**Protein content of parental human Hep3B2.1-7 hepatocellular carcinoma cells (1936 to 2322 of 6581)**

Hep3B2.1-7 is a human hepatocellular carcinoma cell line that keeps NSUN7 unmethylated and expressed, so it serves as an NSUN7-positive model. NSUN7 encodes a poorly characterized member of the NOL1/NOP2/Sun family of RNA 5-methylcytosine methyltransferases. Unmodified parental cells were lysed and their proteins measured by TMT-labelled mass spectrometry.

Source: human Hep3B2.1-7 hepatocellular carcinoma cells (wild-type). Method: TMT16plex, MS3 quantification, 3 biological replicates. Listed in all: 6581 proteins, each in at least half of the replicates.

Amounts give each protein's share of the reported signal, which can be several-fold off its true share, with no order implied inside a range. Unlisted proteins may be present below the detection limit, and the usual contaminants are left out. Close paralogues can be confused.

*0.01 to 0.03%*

| gene | description |
| --- | --- |
| AARS2 | Alanine--tRNA ligase, mitochondrial |
| ABCC1 | Multidrug resistance-associated protein 1 |
| ABHD11 | sn-1-specific diacylglycerol lipase ABHD11 |
| ABLIM1 | Actin-binding LIM protein 1 |
| ACADS | Short-chain specific acyl-CoA dehydrogenase, mitochondrial |
| ACOT13 | Acyl-coenzyme A thioesterase 13 |
| ACOX3 | Peroxisomal acyl-coenzyme A oxidase 3 |
| ACP1 | Low molecular weight phosphotyrosine protein phosphatase |
| ACSS3 | Acyl-CoA synthetase short-chain family member 3, mitochondrial |
| ACTC1 | Actin, alpha cardiac muscle 1 |
| ADI1 | Acireductone dioxygenase |
| AGFG1 | Arf-GAP domain and FG repeat-containing protein 1 |
| AHSA1 | Activator of 90 kDa heat shock protein ATPase homolog 1 |
| AKAP13 | A-kinase anchor protein 13 |
| AKAP9 | A-kinase anchor protein 9 |
| AMPD2 | AMP deaminase 2 |
| ANK3 | Ankyrin-3 |
| ANKHD1 | Ankyrin repeat and KH domain-containing protein 1 |
| ANKS1A | Ankyrin repeat and SAM domain-containing protein 1A |
| AP1G1 | AP-1 complex subunit gamma-1 |
| ARF6 | ADP-ribosylation factor 6 |
| ARIH1 | E3 ubiquitin-protein ligase ARIH1 |
| ARMC6 | Armadillo repeat-containing protein 6 |
| ARPC1A | Actin-related protein 2/3 complex subunit 1A |
| ASPSCR1 | Tether containing UBX domain for GLUT4 |
| ATG5 | Autophagy protein 5 |
| ATP5ME | ATP synthase F(0) complex subunit e, mitochondrial |
| ATP6V1C1 | V-type proton ATPase subunit C 1 |
| ATXN2 | Ataxin-2 |
| BAIAP2 | BAR/IMD domain-containing adapter protein 2 |
| BLVRB | Flavin reductase (NADPH) |
| BROX | BRO1 domain-containing protein BROX |
| BUB1B | Mitotic checkpoint serine/threonine-protein kinase BUB1 beta |
| C11orf68 | UPF0696 protein C11orf68 |
| CAVIN2 | Caveolae-associated protein 2 |
| CCDC47 | PAT complex subunit CCDC47 |
| CCDC86 | Coiled-coil domain-containing protein 86 |
| CCDC88A | Girdin |
| CD2BP2 | CD2 antigen cytoplasmic tail-binding protein 2 |
| CD46 | Membrane cofactor protein |
| CDC16 | Cell division cycle protein 16 homolog |
| CDC27 | Cell division cycle protein 27 homolog |
| CDH2 | Cadherin-2 |
| CDK2 | Cyclin-dependent kinase 2 |
| CDK7 | Cyclin-dependent kinase 7 |
| CEBPA | CCAAT/enhancer-binding protein alpha |
| CHD1 | Chromodomain-helicase-DNA-binding protein 1 |
| CHMP1B | Charged multivesicular body protein 1b |
| CHMP4B | Charged multivesicular body protein 4b |
| CIAPIN1 | Anamorsin |
| CIT | Citron Rho-interacting kinase |
| CLASP2 | CLIP-associating protein 2 |
| CLCC1 | Chloride channel CLIC-like protein 1 |
| CLINT1 | Clathrin interactor 1 |
| CMPK1 | UMP-CMP kinase |
| COPG2 | Coatomer subunit gamma-2 |
| COPS5 | COP9 signalosome complex subunit 5 |
| CPOX | Oxygen-dependent coproporphyrinogen-III oxidase, mitochondrial |
| CPSF3 | Cleavage and polyadenylation specificity factor subunit 3 |
| CPSF7 | Cleavage and polyadenylation specificity factor subunit 7 |
| CRNKL1 | Crooked neck-like protein 1 |
| CSK | Tyrosine-protein kinase CSK |
| CSTF2T | Cleavage stimulation factor subunit 2 tau variant |
| CTBP1 | C-terminal-binding protein 1 |
| CTSA | Lysosomal protective protein |
| CUL5 | Cullin-5 |
| CYB5R1 | NADH-cytochrome b5 reductase 1 |
| CYP27A1 | Sterol 26-hydroxylase, mitochondrial |
| CYRIB | CYFIP-related Rac1 interactor B |
| DBI | Acyl-CoA-binding protein |
| DBR1 | Lariat debranching enzyme |
| DCAF7 | DDB1- and CUL4-associated factor 7 |
| DDRGK1 | DDRGK domain-containing protein 1 |
| DIABLO | Diablo IAP-binding mitochondrial protein |
| DIP2B | Disco-interacting protein 2 homolog B |
| DUSP12 | Dual specificity protein phosphatase 12 |
| DUT | Deoxyuridine 5'-triphosphate nucleotidohydrolase, mitochondrial |
| EHBP1 | EH domain-binding protein 1 |
| EHD1 | EH domain-containing protein 1 |
| EHMT1 | Histone-lysine N-methyltransferase EHMT1 |
| EIF3K | Eukaryotic translation initiation factor 3 subunit K |
| ELOA | Elongin-A |
| ENPP1 | Ectonucleotide pyrophosphatase/phosphodiesterase family member 1 |
| ERGIC1 | Endoplasmic reticulum-Golgi intermediate compartment protein 1 |
| ESF1 | ESF1 homolog |
| EXOC2 | Exocyst complex component 2 |
| EXOC8 | Exocyst complex component 8 |
| FAF2 | FAS-associated factor 2 |
| FAH | Fumarylacetoacetase |
| FDXR | NADPH:adrenodoxin oxidoreductase, mitochondrial |
| FGD4 | FYVE, RhoGEF and PH domain-containing protein 4 |
| FKBP15 | FK506-binding protein 15 |
| FKBP2 | Peptidyl-prolyl cis-trans isomerase FKBP2 |
| FRAS1 | Extracellular matrix organizing protein FRAS1 |
| FRYL | Protein furry homolog-like |
| GGPS1 | Geranylgeranyl pyrophosphate synthase |
| GIPC1 | PDZ domain-containing protein GIPC1 |
| GLUD2 | Glutamate dehydrogenase 2, mitochondrial |
| GMFB | Glia maturation factor beta |
| GNA13 | Guanine nucleotide-binding protein subunit alpha-13 |
| GNB1 | Guanine nucleotide-binding protein G(I)/G(S)/G(T) subunit beta-1 |
| GNL3 | Guanine nucleotide-binding protein-like 3 |
| GOLGA2 | Golgin subfamily A member 2 |
| GPATCH8 | G patch domain-containing protein 8 |
| GPC6 | Glypican-6 |
| GYG1 | Glycogenin-1 |
| H6PD | GDH/6PGL endoplasmic bifunctional protein |
| HARS2 | Histidine--tRNA ligase, mitochondrial |
| HAUS6 | HAUS augmin-like complex subunit 6 |
| HDAC1 | Histone deacetylase 1 |
| HDAC2 | Histone deacetylase 2 |
| HERC4 | Probable E3 ubiquitin-protein ligase HERC4 |
| HEXA | Beta-hexosaminidase subunit alpha |
| HGH1 | Protein HGH1 homolog |
| HK1 | Hexokinase-1 |
| HKDC1 | Hexokinase HKDC1 |
| HMBS | Porphobilinogen deaminase |
| HMGB2 | High mobility group protein B2 |
| HMGCL | Hydroxymethylglutaryl-CoA lyase, mitochondrial |
| HUS1 | Checkpoint protein HUS1 |
| IGBP1 | Immunoglobulin-binding protein 1 |
| IL1RAP | Interleukin-1 receptor accessory protein |
| ILKAP | Integrin-linked kinase-associated serine/threonine phosphatase 2C |
| INTS13 | Integrator complex subunit 13 |
| INTS3 | Integrator complex subunit 3 |
| ISYNA1 | Inositol-3-phosphate synthase 1 |
| KLC1 | Kinesin light chain 1 |
| KRR1 | KRR1 small subunit processome component homolog |
| LARP4B | La-related protein 4B |
| LEO1 | RNA polymerase-associated protein LEO1 |
| LLGL1 | Lethal(2) giant larvae protein homolog 1 |
| LOXL2 | Lysyl oxidase homolog 2 |
| LRRC40 | Leucine-rich repeat-containing protein 40 |
| LYAR | Cell growth-regulating nucleolar protein |
| LYPLAL1 | Lysophospholipase-like protein 1 |
| MAP1S | Microtubule-associated protein 1S |
| MAP7 | Ensconsin |
| MAPK3 | Mitogen-activated protein kinase 3 |
| MARCKSL1 | MARCKS-related protein |
| MED1 | Mediator of RNA polymerase II transcription subunit 1 |
| MELTF | Melanotransferrin |
| MIA2 | Melanoma inhibitory activity protein 2 |
| MID1 | E3 ubiquitin-protein ligase Midline-1 |
| MIPEP | Mitochondrial intermediate peptidase |
| MOB1A | MOB kinase activator 1A |
| MORC2 | ATPase MORC2 |
| MPZL1 | Myelin protein zero-like protein 1 |
| MRI1 | Methylthioribose-1-phosphate isomerase |
| MRPL13 | Large ribosomal subunit protein uL13m |
| MRPL15 | Large ribosomal subunit protein uL15m |
| MRPL22 | Large ribosomal subunit protein uL22m |
| MRPL3 | Large ribosomal subunit protein uL3m |
| MRPL4 | Large ribosomal subunit protein uL4m |
| MRPL45 | Large ribosomal subunit protein mL45 |
| MRPL47 | Large ribosomal subunit protein uL29m |
| MRPL48 | Large ribosomal subunit protein mL48 |
| MRPL9 | Large ribosomal subunit protein bL9m |
| MRPS30 | Large ribosomal subunit protein mL65 |
| MRPS35 | Small ribosomal subunit protein mS35 |
| MRPS9 | Small ribosomal subunit protein uS9m |
| MRTO4 | mRNA turnover protein 4 homolog |
| MSI1 | RNA-binding protein Musashi homolog 1 |
| MTX2 | Metaxin-2 |
| NAE1 | NEDD8-activating enzyme E1 regulatory subunit |
| NAGK | N-acetyl-D-glucosamine kinase |
| NDUFAF4 | NADH dehydrogenase [ubiquinone] 1 alpha subcomplex assembly factor 4 |
| NDUFB10 | NADH dehydrogenase [ubiquinone] 1 beta subcomplex subunit 10 |
| NDUFV1 | NADH dehydrogenase [ubiquinone] flavoprotein 1, mitochondrial |
| NELFE | Negative elongation factor E |
| NF1 | Neurofibromin |
| NFU1 | NFU1 iron-sulfur cluster scaffold homolog, mitochondrial |
| NHERF2 | Na(+)/H(+) exchange regulatory cofactor NHE-RF2 |
| NHP2 | H/ACA ribonucleoprotein complex subunit 2 |
| NIF3L1 | NIF3-like protein 1 |
| NMD3 | 60S ribosomal export protein NMD3 |
| NOC4L | Nucleolar complex protein 4 homolog |
| NOL11 | Nucleolar protein 11 |
| NOSIP | Nitric oxide synthase-interacting protein |
| NUTF2 | Nuclear transport factor 2 |
| OSBPL3 | Oxysterol-binding protein-related protein 3 |
| OSBPL8 | Oxysterol-binding protein-related protein 8 |
| PAK1 | Serine/threonine-protein kinase PAK 1 |
| PAPSS1 | Bifunctional 3'-phosphoadenosine 5'-phosphosulfate synthase 1 |
| PAWR | PRKC apoptosis WT1 regulator protein |
| PCDHGC3 | Protocadherin gamma-C3 |
| PCID2 | PCI domain-containing protein 2 |
| PCNP | PEST proteolytic signal-containing nuclear protein |
| PCYT1A | Choline-phosphate cytidylyltransferase A |
| PDCD4 | Programmed cell death protein 4 |
| PDE12 | 2',5'-phosphodiesterase 12 |
| PDP1 | [Pyruvate dehydrogenase [acetyl-transferring]]-phosphatase 1, mitochondrial |
| PEX19 | Peroxisomal biogenesis factor 19 |
| PGP | Glycerol-3-phosphate phosphatase |
| PIGT | GPI-anchor transamidase component PIGT |
| PLBD2 | Putative phospholipase B-like 2 |
| PML | Protein PML |
| POLR1C | DNA-directed RNA polymerases I and III subunit RPAC1 |
| POLR2C | DNA-directed RNA polymerase II subunit RPB3 |
| POLR2H | DNA-directed RNA polymerases I, II, and III subunit RPABC3 |
| PPFIBP1 | Liprin-beta-1 |
| PPHLN1 | Periphilin-1 |
| PPIE | Peptidyl-prolyl cis-trans isomerase E |
| PPIG | Peptidyl-prolyl cis-trans isomerase G |
| PPIL4 | Peptidyl-prolyl cis-trans isomerase-like 4 |
| PPP1R8 | Nuclear inhibitor of protein phosphatase 1 |
| PPP2R5D | Serine/threonine-protein phosphatase 2A 56 kDa regulatory subunit delta isoform |
| PPP6R2 | Serine/threonine-protein phosphatase 6 regulatory subunit 2 |
| PPT1 | Palmitoyl-protein thioesterase 1 |
| PRKAA1 | 5'-AMP-activated protein kinase catalytic subunit alpha-1 |
| PRKAG1 | 5'-AMP-activated protein kinase subunit gamma-1 |
| PROM1 | Prominin-1 |
| PRPF38B | Pre-mRNA-splicing factor 38B |
| PTK7 | Inactive tyrosine-protein kinase 7 |
| PTPN12 | Tyrosine-protein phosphatase non-receptor type 12 |
| PUM3 | Pumilio homolog 3 |
| PURB | Transcriptional regulator protein Pur-beta |
| PWP2 | Periodic tryptophan protein 2 homolog |
| PXN | Paxillin |
| PYM1 | Partner of Y14 and mago |
| QRSL1 | Glutamyl-tRNA(Gln) amidotransferase subunit A, mitochondrial |
| RAB6A | Ras-related protein Rab-6A |
| RAB8B | Ras-related protein Rab-8B |
| RABEP1 | Rab GTPase-binding effector protein 1 |
| RABGAP1 | Rab GTPase-activating protein 1 |
| RAD23A | UV excision repair protein RAD23 homolog A |
| RALA | Ras-related protein Ral-A |
| RARS2 | Probable arginine--tRNA ligase, mitochondrial |
| RBBP6 | E3 ubiquitin-protein ligase RBBP6 |
| RBM19 | Probable RNA-binding protein 19 |
| RBM4 | RNA-binding protein 4 |
| RBM47 | RNA-binding protein 47 |
| RBM6 | RNA-binding protein 6 |
| RDH13 | Retinol dehydrogenase 13 |
| REXO4 | RNA exonuclease 4 |
| RFC3 | Replication factor C subunit 3 |
| RNPS1 | RNA-binding protein with serine-rich domain 1 |
| RP2 | Protein XRP2 |
| RPL34 | Large ribosomal subunit protein eL34 |
| RPRD2 | Regulation of nuclear pre-mRNA domain-containing protein 2 |
| RRP1 | Ribosomal RNA processing protein 1 homolog A |
| RRP9 | U3 small nucleolar RNA-interacting protein 2 |
| SAMHD1 | Deoxynucleoside triphosphate triphosphohydrolase SAMHD1 |
| SAP130 | Histone deacetylase complex subunit SAP130 |
| SCAMP2 | Secretory carrier-associated membrane protein 2 |
| SCLY | Selenocysteine lyase |
| SEC13 | Protein SEC13 homolog |
| SEC61A1 | Protein transport protein Sec61 subunit alpha isoform 1 |
| SEPHS1 | Selenide, water dikinase 1 |
| SETD3 | Actin-histidine N-methyltransferase |
| SFXN3 | Sideroflexin-3 |
| SGPL1 | Sphingosine-1-phosphate lyase 1 |
| SH2D4A | SH2 domain-containing protein 4A |
| SH3GLB2 | Endophilin-B2 |
| SHC1 | SHC-transforming protein 1 |
| SLC16A3 | Monocarboxylate transporter 4 |
| SLC25A22 | Mitochondrial glutamate carrier 1 |
| SLC35B2 | Adenosine 3'-phospho 5'-phosphosulfate transporter 1 |
| SLK | STE20-like serine/threonine-protein kinase |
| SMC5 | Structural maintenance of chromosomes protein 5 |
| SNRPE | Small nuclear ribonucleoprotein E |
| SNX18 | Sorting nexin-18 |
| SNX5 | Sorting nexin-5 |
| SPR | Sepiapterin reductase |
| SPRYD4 | SPRY domain-containing protein 4 |
| SPTBN2 | Spectrin beta chain, non-erythrocytic 2 |
| STAG2 | Cohesin subunit SA-2 |
| STAU2 | Double-stranded RNA-binding protein Staufen homolog 2 |
| STX7 | Syntaxin-7 |
| SUMO1 | Small ubiquitin-related modifier 1 |
| TASOR | Protein TASOR |
| TATDN1 | Deoxyribonuclease TATDN1 |
| TBC1D15 | TBC1 domain family member 15 |
| TBC1D22A | TBC1 domain family member 22A |
| TBC1D5 | TBC1 domain family member 5 |
| TBCE | Tubulin-specific chaperone E |
| TEX10 | Testis-expressed protein 10 |
| TMED4 | Transmembrane emp24 domain-containing protein 4 |
| TMED7 | Transmembrane emp24 domain-containing protein 7 |
| TMEM214 | Transmembrane protein 214 |
| TMT1B | Thiol S-methyltransferase TMT1B |
| TMX2 | Thioredoxin-related transmembrane protein 2 |
| TOLLIP | Toll-interacting protein |
| TOMM22 | Mitochondrial import receptor subunit TOM22 homolog |
| TOR4A | Torsin-4A |
| TOX4 | TOX high mobility group box family member 4 |
| TRIOBP | TRIO and F-actin-binding protein |
| TRIP6 | Thyroid receptor-interacting protein 6 |
| TRMT1L | tRNA (guanine(27)-N(2))-dimethyltransferase |
| TRMT2A | tRNA (uracil-5-)-methyltransferase homolog A |
| TUBB4A | Tubulin beta-4A chain |
| TUBGCP2 | Gamma-tubulin complex component 2 |
| UAP1 | UDP-N-acetylhexosamine pyrophosphorylase |
| UBE2O | (E3-independent) E2 ubiquitin-conjugating enzyme |
| UBE2V2 | Ubiquitin-conjugating enzyme E2 variant 2 |
| UBFD1 | Ubiquitin domain-containing protein UBFD1 |
| UBL4A | Ubiquitin-like protein 4A |
| UBQLN4 | Ubiquilin-4 |
| UBXN1 | UBX domain-containing protein 1 |
| UCHL1 | Ubiquitin carboxyl-terminal hydrolase isozyme L1 |
| UNC45A | Protein unc-45 homolog A |
| UTP3 | Something about silencing protein 10 |
| VASN | Vasorin |
| VPS13C | Intermembrane lipid transfer protein VPS13C |
| VPS16 | Vacuolar protein sorting-associated protein 16 homolog |
| VPS18 | Vacuolar protein sorting-associated protein 18 homolog |
| VPS45 | Vacuolar protein sorting-associated protein 45 |
| VPS53 | Vacuolar protein sorting-associated protein 53 homolog |
| VSNL1 | Visinin-like protein 1 |
| WDR11 | WD repeat-containing protein 11 |
| WDR18 | WD repeat-containing protein 18 |
| WDR26 | WD repeat-containing protein 26 |
| WIZ | Protein Wiz |
| ZC3H13 | Zinc finger CCCH domain-containing protein 13 |
| ZC3H18 | Zinc finger CCCH domain-containing protein 18 |
| ZC3H4 | Zinc finger CCCH domain-containing protein 4 |
| ZMYM3 | Zinc finger MYM-type protein 3 |
| ZNF326 | DBIRD complex subunit ZNF326 |

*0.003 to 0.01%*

| gene | protein |
| --- | --- |
| ABCB7 | Iron-sulfur clusters transporter ABCB7, mitochondrial |
| ANAPC5 | Anaphase-promoting complex subunit 5 |
| ANKRD28 | Serine/threonine-protein phosphatase 6 regulatory ankyrin repeat subunit A |
| AP3S1 | AP-3 complex subunit sigma-1 |
| ATP5PF | ATP synthase peripheral stalk subunit F6, mitochondrial |
| BPTF | Nucleosome-remodeling factor subunit BPTF |
| BTF3 | Transcription factor BTF3 |
| C9orf78 | Splicing factor C9orf78 |
| CDK4 | Cyclin-dependent kinase 4 |
| CHCHD2 | Coiled-coil-helix-coiled-coil-helix domain-containing protein 2 |
| CHD1L | Chromodomain-helicase-DNA-binding protein 1-like |
| CLPTM1L | Lipid scramblase CLPTM1L |
| CRAT | Carnitine O-acetyltransferase |
| DNAJA3 | DnaJ homolog subfamily A member 3, mitochondrial |
| DNPEP | Aspartyl aminopeptidase |
| DYSF | Dysferlin |
| ECT2 | Protein ECT2 |
| EMC7 | Endoplasmic reticulum membrane protein complex subunit 7 |
| ERLIN1 | Erlin-1 |
| EXOC5 | Exocyst complex component 5 |
| FASTKD5 | FAST kinase domain-containing protein 5, mitochondrial |
| FNBP1L | Formin-binding protein 1-like |
| GAPVD1 | GTPase-activating protein and VPS9 domain-containing protein 1 |
| GFM2 | Ribosome-releasing factor 2, mitochondrial |
| GNAI2 | Guanine nucleotide-binding protein G(i) subunit alpha-2 |
| INTS1 | Integrator complex subunit 1 |
| IRGQ | Immunity-related GTPase family Q protein |
| ITGA5 | Integrin alpha-5 |
| LIN7C | Protein lin-7 homolog C |
| LSG1 | Large subunit GTPase 1 homolog |
| M6PR | Cation-dependent mannose-6-phosphate receptor |
| MRPS6 | Small ribosomal subunit protein bS6m |
| MYO1D | Unconventional myosin-Id |
| NAPA | Alpha-soluble NSF attachment protein |
| NCBP3 | Nuclear cap-binding protein subunit 3 |
| NCOA5 | Nuclear receptor coactivator 5 |
| NDUFA7 | NADH dehydrogenase [ubiquinone] 1 alpha subcomplex subunit 7 |
| NDUFAF1 | Complex I intermediate-associated protein 30, mitochondrial |
| NDUFAF7 | Protein arginine methyltransferase NDUFAF7, mitochondrial |
| NDUFV2 | NADH dehydrogenase [ubiquinone] flavoprotein 2, mitochondrial |
| NFS1 | Cysteine desulfurase |
| NHSL3 | NHS-like protein 3 |
| NOC2L | Nucleolar complex protein 2 homolog |
| NRP1 | Neuropilin-1 |
| NUP43 | Nucleoporin Nup43 |
| ORC3 | Origin recognition complex subunit 3 |
| PAPSS2 | Bifunctional 3'-phosphoadenosine 5'-phosphosulfate synthase 2 |
| PBK | Lymphokine-activated killer T-cell-originated protein kinase |
| PFDN6 | Prefoldin subunit 6 |
| PGAM2 | Phosphoglycerate mutase 2 |
| PLCB3 | 1-phosphatidylinositol 4,5-bisphosphate phosphodiesterase beta-3 |
| PNPLA6 | Patatin-like phospholipase domain-containing protein 6 |
| POLB | DNA polymerase beta |
| PRMT3 | Protein arginine N-methyltransferase 3 |
| PSMB3 | Proteasome subunit beta type-3 |
| PTRH2 | Peptidyl-tRNA hydrolase 2, mitochondrial |
| PTRHD1 | Putative peptidyl-tRNA hydrolase PTRHD1 |
| RABL6 | Rab-like protein 6 |
| SAP30BP | SAP30-binding protein |
| SIPA1 | Signal-induced proliferation-associated protein 1 |
| SMG1 | Serine/threonine-protein kinase SMG1 |
| SNRPC | U1 small nuclear ribonucleoprotein C |
| SRPK1 | SRSF protein kinase 1 |
| SSR1 | Translocon-associated protein subunit alpha |
| TIMM10 | Mitochondrial import inner membrane translocase subunit Tim10 |
| TIPRL | TIP41-like protein |
| TRIM47 | E3 ubiquitin-protein ligase TRIM47 |
| UQCRB | Cytochrome b-c1 complex subunit 7 |
| UTP11 | Probable U3 small nucleolar RNA-associated protein 11 |
| ZCCHC3 | Zinc finger CCHC domain-containing protein 3 |